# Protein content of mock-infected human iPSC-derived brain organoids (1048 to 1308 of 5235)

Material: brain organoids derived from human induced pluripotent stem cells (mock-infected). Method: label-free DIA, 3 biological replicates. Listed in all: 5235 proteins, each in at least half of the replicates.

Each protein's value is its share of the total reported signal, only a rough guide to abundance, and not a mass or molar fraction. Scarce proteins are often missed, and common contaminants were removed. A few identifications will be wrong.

| Gene | Share (%) |
| --- | --- |
| DDX23 | 0.013 |
| TPR | 0.013 |
| SSRP1 | 0.013 |
| NNT | 0.013 |
| APEH | 0.013 |
| GNA13 | 0.013 |
| VARS1 | 0.013 |
| NUDT5 | 0.013 |
| RANBP2 | 0.013 |
| SLC3A2 | 0.013 |
| SUCLA2 | 0.013 |
| EIF4E | 0.013 |
| UBA3 | 0.013 |
| RBM22 | 0.013 |
| TNPO1 | 0.013 |
| EIF3I | 0.013 |
| RAD50 | 0.013 |
| WDR6 | 0.012 |
| SH3GL1 | 0.012 |
| PPP4R3A | 0.012 |
| SRRT | 0.012 |
| MARS1 | 0.012 |
| NARS2 | 0.012 |
| COPB2 | 0.012 |
| PSMB2 | 0.012 |
| ATXN10 | 0.012 |
| DLGAP4 | 0.012 |
| C1QBP | 0.012 |
| LLGL1 | 0.012 |
| ACTR1B | 0.012 |
| RPL32 | 0.012 |
| SUGT1 | 0.012 |
| MLEC | 0.012 |
| CYC1 | 0.012 |
| OXCT1 | 0.012 |
| CAP2 | 0.012 |
| AIMP1 | 0.012 |
| LARP1 | 0.012 |
| IST1 | 0.012 |
| LAMTOR2 | 0.012 |
| SRI | 0.012 |
| ERMP1 | 0.012 |
| COPB1 | 0.012 |
| SCRIB | 0.012 |
| GSR | 0.012 |
| PRPF40A | 0.012 |
| ETFA | 0.012 |
| EIF3H | 0.012 |
| CCDC124 | 0.012 |
| GLG1 | 0.012 |
| FKBP10 | 0.012 |
| SNX6 | 0.012 |
| SUMO1 | 0.012 |
| ARF5 | 0.012 |
| CTPS2 | 0.012 |
| MTAP | 0.012 |
| GMFB | 0.012 |
| RAF1 | 0.012 |
| ERLIN2 | 0.012 |
| ACAT1 | 0.012 |
| SUPT16H | 0.012 |
| FIP1L1 | 0.012 |
| AP1B1 | 0.012 |
| NPLOC4 | 0.012 |
| PTCD3 | 0.012 |
| KIF13B | 0.012 |
| RAB18 | 0.012 |
| CAPN2 | 0.012 |
| TOMM34 | 0.012 |
| PFDN4 | 0.012 |
| CKAP5 | 0.012 |
| IGSF3 | 0.012 |
| SRC | 0.012 |
| ENAH | 0.012 |
| SEC13 | 0.012 |
| CCDC71 | 0.012 |
| RANBP6 | 0.012 |
| ALDH18A1 | 0.012 |
| CCDC6 | 0.012 |
| WDR18 | 0.012 |
| PAK3 | 0.012 |
| DYNC1LI2 | 0.012 |
| MYH9 | 0.012 |
| KPNA4 | 0.012 |
| ERP44 | 0.012 |
| EIF3B | 0.012 |
| ME2 | 0.012 |
| ZNF512B | 0.012 |
| COPG2 | 0.012 |
| PDCD6 | 0.012 |
| GCN1 | 0.012 |
| SEPTIN3 | 0.012 |
| PTMS | 0.012 |
| AHCTF1 | 0.012 |
| SNRPB2 | 0.012 |
| COPA | 0.011 |
| TM9SF2 | 0.011 |
| DCTN3 | 0.011 |
| ABAT | 0.011 |
| PIN1 | 0.011 |
| RAE1 | 0.011 |
| JPT1 | 0.011 |
| ARHGAP21 | 0.011 |
| PITPNA | 0.011 |
| TPD52L2 | 0.011 |
| BTF3L4 | 0.011 |
| CD47 | 0.011 |
| RNPS1 | 0.011 |
| NCK1 | 0.011 |
| TBCD | 0.011 |
| NTM | 0.011 |
| GLRX3 | 0.011 |
| SF3A3 | 0.011 |
| ERGIC1 | 0.011 |
| RBM4 | 0.011 |
| GPD1L | 0.011 |
| ARHGAP35 | 0.011 |
| TSC2 | 0.011 |
| STX7 | 0.011 |
| TCEA1 | 0.011 |
| DVL1P1/DVL1 | 0.011 |
| ATP6V1E1 | 0.011 |
| NFASC | 0.011 |
| EBP | 0.011 |
| SF3A1 | 0.011 |
| AFDN | 0.011 |
| HK2 | 0.011 |
| NPC2 | 0.011 |
| ACO1 | 0.011 |
| TXNDC17 | 0.011 |
| EIF3C | 0.011 |
| ATP6V1G1 | 0.011 |
| RPS27L | 0.011 |
| SCAMP1 | 0.011 |
| TAF15 | 0.011 |
| DYNC1LI1 | 0.011 |
| DNM2 | 0.011 |
| LUC7L3 | 0.011 |
| DPP3 | 0.011 |
| DARS2 | 0.011 |
| KDM3B | 0.011 |
| CLIP1 | 0.011 |
| MANF | 0.011 |
| SULF1 | 0.011 |
| NUP37 | 0.011 |
| HUWE1 | 0.011 |
| STAU2 | 0.011 |
| TMOD3 | 0.011 |
| GSPT1 | 0.011 |
| OGDH | 0.011 |
| TMT1A | 0.011 |
| SH2B1 | 0.011 |
| TBC1D13 | 0.011 |
| CTBP1 | 0.011 |
| RPLP1 | 0.011 |
| SPCS3 | 0.011 |
| CSNK2A1 | 0.011 |
| TRRAP | 0.011 |
| TMEM205 | 0.011 |
| SMARCC2 | 0.011 |
| ARL6IP1 | 0.011 |
| CHMP5 | 0.011 |
| SDHA | 0.011 |
| CORO1B | 0.011 |
| KCTD12 | 0.011 |
| PPM1G | 0.011 |
| OGA | 0.011 |
| CNPY3 | 0.011 |
| FARSB | 0.011 |
| DDX41 | 0.011 |
| PTPA | 0.011 |
| SMC3 | 0.011 |
| FAM162A | 0.011 |
| BAX | 0.01 |
| NCLN | 0.01 |
| LUC7L2 | 0.01 |
| GATD3 | 0.01 |
| PLEKHA5 | 0.01 |
| KBTBD11 | 0.01 |
| NUP210 | 0.01 |
| COPS3 | 0.01 |
| AGRN | 0.01 |
| WASHC4 | 0.01 |
| SKIC2 | 0.01 |
| VPS13C | 0.01 |
| TM7SF2 | 0.01 |
| CHD4 | 0.01 |
| ABCF1 | 0.01 |
| GFUS | 0.01 |
| LSM2 | 0.01 |
| VPS29 | 0.01 |
| RCC1 | 0.01 |
| PTPN11 | 0.01 |
| PPME1 | 0.01 |
| KIRREL1 | 0.01 |
| HTR2C | 0.01 |
| DDT | 0.01 |
| CZIB | 0.01 |
| ARCN1 | 0.01 |
| DLST | 0.01 |
| YTHDF2 | 0.01 |
| PYM1 | 0.01 |
| PDCD10 | 0.01 |
| PSMD7 | 0.01 |
| MSH2 | 0.01 |
| LRRC20 | 0.01 |
| GYG1 | 0.01 |
| MCM3 | 0.01 |
| CAPNS1 | 0.01 |
| GLUL | 0.01 |
| MYG1 | 0.01 |
| IMPDH2 | 0.01 |
| ACADM | 0.01 |
| NMT1 | 0.01 |
| PAK1 | 0.01 |
| IGSF21 | 0.01 |
| SRRM2 | 0.01 |
| PPP3CA | 0.01 |
| EIF3A | 0.01 |
| DAZAP1 | 0.01 |
| TIA1 | 0.01 |
| CLTA | 0.01 |
| PMVK | 0.01 |
| SBF2 | 0.01 |
| EMD | 0.01 |
| RNH1 | 0.01 |
| PPIL1 | 0.01 |
| BAG6 | 0.01 |
| MCM7 | 0.01 |
| SNX12 | 0.01 |
| ATP6AP2 | 0.01 |
| IPO9 | 0.0099 |
| EIF1AD | 0.0099 |
| QDPR | 0.0099 |
| SH3GLB1 | 0.0099 |
| CLIC6 | 0.0099 |
| THUMPD1 | 0.0099 |
| PFKP | 0.0099 |
| GPC1 | 0.0098 |
| PSMD10 | 0.0098 |
| DRG1 | 0.0098 |
| FEN1 | 0.0098 |
| EIF3G | 0.0098 |
| NCKAP1 | 0.0098 |
| SOD2 | 0.0098 |
| MCM6 | 0.0098 |
| PRCP | 0.0098 |
| NOP56 | 0.0098 |
| ERAP1 | 0.0098 |
| RBM10 | 0.0098 |
| CAPN1 | 0.0098 |
| QPRT | 0.0098 |
| MCMBP | 0.0097 |
| SMARCD1 | 0.0097 |
| KTN1 | 0.0097 |
| EFNB1 | 0.0097 |
| NSDHL | 0.0097 |
| MBD1 | 0.0097 |
| EIF3E | 0.0097 |
| UBE2K | 0.0097 |
| RBM8A | 0.0097 |